**hemL Glutamate-1-semialdehyde 2,1-aminomutase in Bacillus subtilis**

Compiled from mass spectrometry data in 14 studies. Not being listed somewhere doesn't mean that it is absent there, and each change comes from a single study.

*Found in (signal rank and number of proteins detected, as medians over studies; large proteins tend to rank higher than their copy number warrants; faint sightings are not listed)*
- cultured cells | #280 of 1600 (9 studies, middle half 180 to 400)
- spores and germinating cells | #280 of 1500 (1 study)
- pellicle biofilm | #370 of 2500 (1 study)
- spores | #290 of 1500 (2 studies, 180 to 400)

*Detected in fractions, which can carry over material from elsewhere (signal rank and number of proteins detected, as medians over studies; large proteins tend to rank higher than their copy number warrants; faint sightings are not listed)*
- cultured cells, soluble fraction | #290 of 1700 (1 study)
- cultured cells, cytosol | #230 of 800 (1 study)

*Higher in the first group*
- transition phase vs late exponential phase, wild type, in Bacillus subtilis 168 cells grown in LB: 2.3x (n=4)
- 32 h vs 8 h of biofilm growth, in pellicle biofilm of Bacillus subtilis NCIB 3610: 1.5x (n=3)